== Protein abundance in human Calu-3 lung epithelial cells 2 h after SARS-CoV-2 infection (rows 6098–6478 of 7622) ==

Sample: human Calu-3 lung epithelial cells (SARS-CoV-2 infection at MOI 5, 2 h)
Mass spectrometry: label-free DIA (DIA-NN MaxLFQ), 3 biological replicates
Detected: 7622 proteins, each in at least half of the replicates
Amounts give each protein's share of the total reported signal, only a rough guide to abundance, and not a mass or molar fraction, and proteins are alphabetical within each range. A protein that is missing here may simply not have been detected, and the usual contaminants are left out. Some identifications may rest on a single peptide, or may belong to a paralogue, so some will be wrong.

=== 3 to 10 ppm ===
Symbol	Protein
ABCD4	Lysosomal cobalamin transporter ABCD4
ABL2	Tyrosine-protein kinase ABL2
ACP3	Prostatic acid phosphatase
ACTR6	Actin-related protein 6
ADCK1	AarF domain-containing protein kinase 1
ADPRHL1	[Protein ADP-ribosylarginine] hydrolase-like protein 1
AFF3	AF4/FMR2 family member 3
AGAP3	Arf-GAP with GTPase, ANK repeat and PH domain-containing protein 3
AGTPBP1	Cytosolic carboxypeptidase 1
AIG1	Androgen-induced gene 1 protein
AKR7A3	Aldo-keto reductase family 7 member A3
ALDOB	Fructose-bisphosphate aldolase B
ALKBH7	Alpha-ketoglutarate-dependent dioxygenase alkB homolog 7, mitochondrial
ALS2CL	ALS2 C-terminal-like protein
ANKRD27	Ankyrin repeat domain-containing protein 27
ANKRD52	Serine/threonine-protein phosphatase 6 regulatory ankyrin repeat subunit C
ANKS4B	Ankyrin repeat and SAM domain-containing protein 4B
ANTXR2	Anthrax toxin receptor 2
APBA3	Amyloid-beta A4 precursor protein-binding family A member 3
APOBEC3B	DNA dC->dU-editing enzyme APOBEC-3B
ARAP2	Arf-GAP with Rho-GAP domain, ANK repeat and PH domain-containing protein 2
ARHGAP21	Rho GTPase-activating protein 21
ARHGAP32	Rho GTPase-activating protein 32
ARHGEF10	Rho guanine nucleotide exchange factor 10
ARID4B	AT-rich interactive domain-containing protein 4B
ARL14EP	ARL14 effector protein
ARSD	Arylsulfatase D
ARVCF	Splicing regulator ARVCF
ASB1	Ankyrin repeat and SOCS box protein 1
ASB8	Ankyrin repeat and SOCS box protein 8
ASDURF	ASNSD1 upstream open reading frame protein
ATAD3B	ATPase family AAA domain-containing protein 3B
ATAT1	Alpha-tubulin N-acetyltransferase 1
ATG12	Ubiquitin-like protein ATG12
ATG13	Autophagy-related protein 13
ATN1	Atrophin-1
ATRN	Attractin
B3GALNT1	UDP-GalNAc:beta-1,3-N-acetylgalactosaminyltransferase 1
B3GALT6	Beta-1,3-galactosyltransferase 6
B4GALT4	Beta-1,4-galactosyltransferase 4
BAG1	BAG family molecular chaperone regulator 1
BBS4	BBSome complex member BBS4
BCL3	B-cell lymphoma 3 protein
BET1	BET1 homolog
BICDL2	BICD family-like cargo adapter 2
BIRC2	Baculoviral IAP repeat-containing protein 2
BSPRY	B box and SPRY domain-containing protein
BST1	ADP-ribosyl cyclase/cyclic ADP-ribose hydrolase 2
C1orf122	Uncharacterized protein C1orf122
C1orf43	Protein C1orf43
C1orf52	UPF0690 protein C1orf52
CAMKMT	Calmodulin-lysine N-methyltransferase
CAPN15	Calpain-15
CASP2	Caspase-2
CCDC85C	Coiled-coil domain-containing protein 85C
CCDC90B	Coiled-coil domain-containing protein 90B, mitochondrial
CCNYL1	Cyclin-Y-like protein 1
CDA	Cytidine deaminase
CDC42EP3	Cdc42 effector protein 3
CDC45	Cell division control protein 45 homolog
CDCA2	Cell division cycle-associated protein 2
CDCA5	Sororin
CDK16	Cyclin-dependent kinase 16
CDKN2C	Cyclin-dependent kinase 4 inhibitor C
CDPF1	Cysteine-rich DPF motif domain-containing protein 1
CDT1	DNA replication factor Cdt1
CELSR1	Cadherin EGF LAG seven-pass G-type receptor 1
CETN3	Centrin-3
CHAC2	Glutathione-specific gamma-glutamylcyclotransferase 2
CHKB	Choline/ethanolamine kinase
CKS1B	Cyclin-dependent kinases regulatory subunit 1
CNOT6	CCR4-NOT transcription complex subunit 6
COA1	Cytochrome c oxidase assembly factor 1 homolog
COL12A1	Collagen alpha-1(XII) chain
CPNE2	Copine-2
CRBN	Protein cereblon
CREBBP	CREB-binding protein
CRIPT	Cysteine-rich PDZ-binding protein
CRLF3	Cytokine receptor-like factor 3
CROT	Peroxisomal carnitine O-octanoyltransferase
CRPPA	D-ribitol-5-phosphate cytidylyltransferase
CUEDC1	CUE domain-containing protein 1
CUL7	Cullin-7
CYLD	Ubiquitin carboxyl-terminal hydrolase CYLD
CYTH3	Cytohesin-3
DALRD3	DALR anticodon-binding domain-containing protein 3
DCUN1D3	DCN1-like protein 3
DEF6	Differentially expressed in FDCP 6 homolog
DGKE	Diacylglycerol kinase epsilon
DHDDS	Dehydrodolichyl diphosphate synthase complex subunit DHDDS
DKK1	Dickkopf-related protein 1
DLG2	Disks large homolog 2
DLGAP5	Disks large-associated protein 5
DMXL2	DmX-like protein 2
DNAJB14	DnaJ homolog subfamily B member 14
DNAJC16	DnaJ homolog subfamily C member 16
DNASE1L1	Deoxyribonuclease-1-like 1
DOP1B	Protein DOP1B
DSEL	Dermatan-sulfate epimerase-like protein
DUS3L	tRNA-dihydrouridine(47) synthase [NAD(P)(+)]-like
E2F3	Transcription factor E2F3
EFNB1	Ephrin-B1
EHMT1	Histone-lysine N-methyltransferase EHMT1
EIF2AK3	Eukaryotic translation initiation factor 2-alpha kinase 3
ELL	RNA polymerase II elongation factor ELL
EMSY	BRCA2-interacting transcriptional repressor EMSY
ENPP5	Ectonucleotide pyrophosphatase/phosphodiesterase family member 5
EP300	Histone acetyltransferase p300
ERICH5	Glutamate-rich protein 5
ESCO2	N-acetyltransferase ESCO2
ESS2	Splicing factor ESS-2 homolog
EXOG	Nuclease EXOG, mitochondrial
EZH2	Histone-lysine N-methyltransferase EZH2
FADS3	Fatty acid desaturase 3
FAM111B	Serine protease FAM111B
FAM118B	Protein FAM118B
FAM135A	Protein FAM135A
FAM234A	Protein FAM234A
FARP1	FERM, ARHGEF and pleckstrin domain-containing protein 1
FEZ1	Fasciculation and elongation protein zeta-1
FEZF2	Fez family zinc finger protein 2
FMNL2	Formin-like protein 2
FNTB	Protein farnesyltransferase subunit beta
FOSB	Protein FosB
FOXJ3	Forkhead box protein J3
FPGS	Folylpolyglutamate synthase, mitochondrial
FSAF1	40S small subunit processome assembly factor 1
FXYD3	FXYD domain-containing ion transport regulator 3
G6PC3	Glucose-6-phosphatase 3
GABPB1	GA-binding protein subunit beta-1
GATAD1	GATA zinc finger domain-containing protein 1
GLB1L2	Beta-galactosidase-1-like protein 2
GMIP	GEM-interacting protein
GNB3	Guanine nucleotide-binding protein G(I)/G(S)/G(T) subunit beta-3
GORAB	RAB6-interacting golgin
GPATCH11	G patch domain-containing protein 11
GPBP1L1	Vasculin-like protein 1
GSTA5	Glutathione S-transferase A5
H1-3	Histone H1.3
HABP2	Factor VII-activating protease
HAUS6	HAUS augmin-like complex subunit 6
HAUS7	HAUS augmin-like complex subunit 7
HEATR5A	HEAT repeat-containing protein 5A
HECTD4	Probable E3 ubiquitin-protein ligase HECTD4
HMGN3	High mobility group nucleosome-binding domain-containing protein 3
HS3ST1	Heparan sulfate glucosamine 3-O-sulfotransferase 1
HSPA1L	Heat shock 70 kDa protein 1-like
HYKK	Hydroxylysine kinase
IFT22	Intraflagellar transport protein 22 homolog
IFT56	Intraflagellar transport protein 56
IFT88	Intraflagellar transport protein 88 homolog
IL13RA1	Interleukin-13 receptor subunit alpha-1
IL4I1	L-amino-acid oxidase
ING2	Inhibitor of growth protein 2
INPP4A	Inositol polyphosphate-4-phosphatase type I A
INTS6	Integrator complex subunit 6
IRAK2	Interleukin-1 receptor-associated kinase-like 2
ITGA1	Integrin alpha-1
JADE3	Protein Jade-3
KANSL1	KAT8 regulatory NSL complex subunit 1
KANSL3	KAT8 regulatory NSL complex subunit 3
KCTD18	BTB/POZ domain-containing protein KCTD18
KDM3A	Lysine-specific demethylase 3A
KEAP1	Kelch-like ECH-associated protein 1
KHDC4	KH homology domain-containing protein 4
KIAA0753	Protein moonraker
KIF14	Kinesin-like protein KIF14
KIF18A	Kinesin-like protein KIF18A
KIF20A	Kinesin-like protein KIF20A
KIRREL1	Kin of IRRE-like protein 1
KLHL11	Kelch-like protein 11
KMT2D	Histone-lysine N-methyltransferase 2D
KRIT1	Krev interaction trapped protein 1
L3MBTL2	Lethal(3)malignant brain tumor-like protein 2
L3MBTL3	Lethal(3)malignant brain tumor-like protein 3
LAMA1	Laminin subunit alpha-1
LARGE2	Xylosyl- and glucuronyltransferase LARGE2
LMF1	Lipase maturation factor 1
LRCH1	Leucine-rich repeat and calponin homology domain-containing protein 1
LRRC36	Leucine-rich repeat-containing protein 36
MADD	MAP kinase-activating death domain protein
MAP3K4	Mitogen-activated protein kinase kinase kinase 4
MAPKAP1	Target of rapamycin complex 2 subunit MAPKAP1
ME3	NADP-dependent malic enzyme, mitochondrial
MED19	Mediator of RNA polymerase II transcription subunit 19
MED30	Mediator of RNA polymerase II transcription subunit 30
MED4	Mediator of RNA polymerase II transcription subunit 4
MED8	Mediator of RNA polymerase II transcription subunit 8
METTL3	N(6)-adenosine-methyltransferase catalytic subunit METTL3
METTL5	rRNA N(6)-adenosine-methyltransferase METTL5
MFGE8	Lactadherin
MGAT5	Alpha-1,6-mannosylglycoprotein 6-beta-N-acetylglucosaminyltransferase A
MINDY2	Ubiquitin carboxyl-terminal hydrolase MINDY-2
MIS12	Protein MIS12 homolog
MLLT1	Protein ENL
MPLKIP	M-phase-specific PLK1-interacting protein
MPP7	MAGUK p55 subfamily member 7
MPZL2	Myelin protein zero-like protein 2
MRPS18C	Small ribosomal subunit protein bS18m
MTMR9	Myotubularin-related protein 9
MXRA7	Matrix-remodeling-associated protein 7
NAA16	N-alpha-acetyltransferase 16, NatA auxiliary subunit
NABP1	SOSS complex subunit B2
NBL1	Neuroblastoma suppressor of tumorigenicity 1
NCOA6	Nuclear receptor coactivator 6
NDOR1	NADPH-dependent diflavin oxidoreductase 1
NDRG2	Protein NDRG2
NDST1	Bifunctional heparan sulfate N-deacetylase/N-sulfotransferase 1
NDUFA1	NADH dehydrogenase [ubiquinone] 1 alpha subcomplex subunit 1
NEDD1	Protein NEDD1
NEGR1	Neuronal growth regulator 1
NEXN	Nexilin
NFRKB	Nuclear factor related to kappa-B-binding protein
NHS	Actin remodeling regulator NHS
NOL12	Nucleolar protein 12
NOL8	Nucleolar protein 8
NOMO2	BOS complex subunit NOMO2
NOS1AP	Carboxyl-terminal PDZ ligand of neuronal nitric oxide synthase protein
NPHP3	Nephrocystin-3
NR2C2	Nuclear receptor subfamily 2 group C member 2
NRCAM	Neuronal cell adhesion molecule
NRP1	Neuropilin-1
NSRP1	Nuclear speckle splicing regulatory protein 1
NUDT14	Uridine diphosphate glucose pyrophosphatase NUDT14
NUDT15	Nucleotide triphosphate diphosphatase NUDT15
OSBPL7	Oxysterol-binding protein-related protein 7
OSMR	Oncostatin-M-specific receptor subunit beta
OTUB2	Ubiquitin thioesterase OTUB2
OTUD5	OTU domain-containing protein 5
PAAT	ATPase PAAT
PBLD	Phenazine biosynthesis-like domain-containing protein
PCGF2	Polycomb group RING finger protein 2
PCLAF	PCNA-associated factor
PCNX1	Pecanex-like protein 1
PCSK9	Proprotein convertase subtilisin/kexin type 9
PDCD2	Programmed cell death protein 2
PDGFC	Platelet-derived growth factor C
PHLDB1	Pleckstrin homology-like domain family B member 1
PHLDB3	Pleckstrin homology-like domain family B member 3
PIAS2	E3 SUMO-protein ligase PIAS2
PIGA	Phosphatidylinositol N-acetylglucosaminyltransferase subunit A
PIGH	Phosphatidylinositol N-acetylglucosaminyltransferase subunit H
PIGN	GPI ethanolamine phosphate transferase 1
PIKFYVE	1-phosphatidylinositol 3-phosphate 5-kinase
PIP4P1	Type 1 phosphatidylinositol 4,5-bisphosphate 4-phosphatase
PIP5K1C	Phosphatidylinositol 4-phosphate 5-kinase type-1 gamma
PLEK2	Pleckstrin-2
PLEKHM1	Pleckstrin homology domain-containing family M member 1
PLPP5	Phospholipid phosphatase 5
PMS1	PMS1 protein homolog 1
POGLUT2	Protein O-glucosyltransferase 2
POLG2	DNA polymerase subunit gamma-2
POLR3G	DNA-directed RNA polymerase III subunit RPC7
PRMT7	Protein arginine N-methyltransferase 7
PRNP	Major prion protein
PRR14L	Protein PRR14L
PRRC2B	Protein PRRC2B
PRSS23	Serine protease 23
PTGES	Prostaglandin E synthase
PTK6	Protein-tyrosine kinase 6
PTPN3	Tyrosine-protein phosphatase non-receptor type 3
PUS3	tRNA pseudouridine(38/39) synthase
PWP2	Periodic tryptophan protein 2 homolog
PXDC1	PX domain-containing protein 1
R3HDM1	R3H domain-containing protein 1
RAB38	Ras-related protein Rab-38
RANBP17	Ran-binding protein 17
RANBP6	Ran-binding protein 6
RAPGEF6	Rap guanine nucleotide exchange factor 6
RARA	Retinoic acid receptor alpha
RASSF6	Ras association domain-containing protein 6
RECQL4	ATP-dependent DNA helicase Q4
RFX1	MHC class II regulatory factor RFX1
RHBDF2	Inactive rhomboid protein 2
RIPK3	Receptor-interacting serine/threonine-protein kinase 3
RMI2	RecQ-mediated genome instability protein 2
RNF123	E3 ubiquitin-protein ligase RNF123
RNF34	E3 ubiquitin-protein ligase RNF34
RPAP2	Putative RNA polymerase II subunit B1 CTD phosphatase RPAP2
RPS6KA5	Ribosomal protein S6 kinase alpha-5
RPS6KB1	Ribosomal protein S6 kinase beta-1
RPS6KB2	Ribosomal protein S6 kinase beta-2
RPUSD2	Pseudouridylate synthase RPUSD2
RSRC1	Serine/Arginine-related protein 53
RYBP	RING1 and YY1-binding protein
SAMD1	Sterile alpha motif domain-containing protein 1
SAP30	Histone deacetylase complex subunit SAP30
SCAP	Sterol regulatory element-binding protein cleavage-activating protein
SCEL	Sciellin
SENP1	Sentrin-specific protease 1
SENP2	Sentrin-specific protease 2
SEPSECS	O-phosphoseryl-tRNA(Sec) selenium transferase
SGSM3	Small G protein signaling modulator 3
SHC4	SHC-transforming protein 4
SIRT3	NAD-dependent protein deacetylase sirtuin-3, mitochondrial
SLC25A16	Solute carrier family 25 member 16
SLC25A29	Mitochondrial basic amino acids transporter
SLC25A36	Solute carrier family 25 member 36
SLC39A14	Metal cation symporter ZIP14
SLC4A4	Electrogenic sodium bicarbonate cotransporter 1
SLC5A6	Sodium-dependent multivitamin transporter
SLFN11	Schlafen family member 11
SMARCAL1	SWI/SNF-related matrix-associated actin-dependent regulator of chromatin subfamily A-like protein 1
SMDT1	Essential MCU regulator, mitochondrial
SMTN	Smoothelin
SNX13	Sorting nexin-13
SPATA33	Spermatogenesis-associated protein 33
SPATS2	Spermatogenesis-associated serine-rich protein 2
SRBD1	S1 RNA-binding domain-containing protein 1
SRD5A3	Polyprenal reductase
SRXN1	Sulfiredoxin-1
STAP2	Signal-transducing adaptor protein 2
STK32C	Serine/threonine-protein kinase 32C
STK38L	Serine/threonine-protein kinase 38-like
STX16	Syntaxin-16
SYNGR3	Synaptogyrin-3
SYTL2	Synaptotagmin-like protein 2
TAB2	TGF-beta-activated kinase 1 and MAP3K7-binding protein 2
TADA1	Transcriptional adapter 1
TAF10	Transcription initiation factor TFIID subunit 10
TAF6	Transcription initiation factor TFIID subunit 6
TAF9B	Transcription initiation factor TFIID subunit 9B
TARBP1	tRNA (guanosine(18)-2'-O)-methyltransferase TARBP1
TASOR2	Protein TASOR 2
TBP	TATA-box-binding protein
TCEAL1	Transcription elongation factor A protein-like 1
TCP11L1	T-complex protein 11-like protein 1
TEAD1	Transcriptional enhancer factor TEF-1
TEFM	Transcription elongation factor, mitochondrial
TENT2	Poly(A) RNA polymerase GLD2
TENT4B	Terminal nucleotidyltransferase 4B
TGFBR2	TGF-beta receptor type-2
TGFBRAP1	Transforming growth factor-beta receptor-associated protein 1
TLCD3A	TLC domain-containing protein 3A
TM2D2	TM2 domain-containing protein 2
TMEM132A	Transmembrane protein 132A
TMEM147	BOS complex subunit TMEM147
TMEM216	Transmembrane protein 216
TMT1A	Thiol S-methyltransferase TMT1A
TOP3A	DNA topoisomerase 3-alpha
TPK1	Thiamine pyrophosphokinase 1
TRAF7	E3 ubiquitin-protein ligase TRAF7
TRHDE	Thyrotropin-releasing hormone-degrading ectoenzyme
TRPC4AP	Short transient receptor potential channel 4-associated protein
TRPS1	Zinc finger transcription factor Trps1
TRUB2	Pseudouridylate synthase TRUB2, mitochondrial
TSC22D1	TSC22 domain family protein 1
TSC22D4	TSC22 domain family protein 4
TTF2	Transcription termination factor 2
TTK	Dual specificity protein kinase TTK
TUT7	Terminal uridylyltransferase 7
TWSG1	Twisted gastrulation protein homolog 1
TXNL4B	Thioredoxin-like protein 4B
TYSND1	Peroxisomal leader peptide-processing protease
UBTD1	Ubiquitin domain-containing protein 1
UBTD2	Ubiquitin domain-containing protein 2
UGGT2	UDP-glucose:glycoprotein glucosyltransferase 2
UGT2A3	UDP-glucuronosyltransferase 2A3
UHRF2	E3 ubiquitin-protein ligase UHRF2
USP28	Ubiquitin carboxyl-terminal hydrolase 28
USP43	Ubiquitin carboxyl-terminal hydrolase 43
VWA1	von Willebrand factor A domain-containing protein 1
WASF3	Actin-binding protein WASF3
WBP4	WW domain-binding protein 4
WDFY3	WD repeat and FYVE domain-containing protein 3
WDR59	GATOR2 complex protein WDR59
WDR7	WD repeat-containing protein 7
WEE1	Wee1-like protein kinase
WIZ	Protein Wiz
XDH	Xanthine dehydrogenase/oxidase
YAE1	Protein YAE1 homolog
ZBTB33	Transcriptional regulator Kaiso
ZDHHC21	Palmitoyltransferase ZDHHC21
ZFP36L1	mRNA decay activator protein ZFP36L1
ZFYVE27	Protrudin
ZMYND11	Zinc finger MYND domain-containing protein 11
ZNF217	Zinc finger protein 217
ZNF316	Zinc finger protein 316
ZNF768	Zinc finger protein 768
ZSCAN18	Zinc finger and SCAN domain-containing protein 18
ZYG11B	Protein zyg-11 homolog B